## Aspartate--ammonia ligase (asnA), Clostridioides difficile

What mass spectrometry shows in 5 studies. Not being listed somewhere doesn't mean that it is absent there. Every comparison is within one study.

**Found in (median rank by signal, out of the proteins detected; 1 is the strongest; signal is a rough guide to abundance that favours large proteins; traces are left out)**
- cultured cells (Clostridioides difficile with Agathobacter rectalis)	rank 250 of 1700 (1 study)
- cultured cells	rank 250 of 1600 (3 studies, 180 to 400)
- spores	rank 410 of 1100 (1 study)

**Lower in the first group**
- spores of Clostridioides difficile 630 vs vegetative cells of Clostridioides difficile 630 grown in culture | spores vs vegetative cells | 3.8x (n=3)